Title: Candida albicans RPS1 (Small ribosomal subunit protein eS1)

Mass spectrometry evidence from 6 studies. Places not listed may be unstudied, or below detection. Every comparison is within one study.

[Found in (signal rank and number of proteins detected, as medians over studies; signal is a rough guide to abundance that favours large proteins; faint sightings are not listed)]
- cultured cells; no. 23 of 3600 (3 studies, 16 to 54)
- bone marrow-derived macrophages (Mus musculus with Candida albicans); no. 130 of 9300 (1 study)

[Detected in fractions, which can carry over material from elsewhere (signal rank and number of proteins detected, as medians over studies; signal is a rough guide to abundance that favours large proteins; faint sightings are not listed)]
- biofilm, extracellular vesicles; no. 110 of 400 (1 study)
- cultured cells, mitochondria; no. 370 of 2000 (1 study)

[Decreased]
- Lee medium vs YNB minimal medium [Candida albicans SC5314 cells]: 2x (n=4)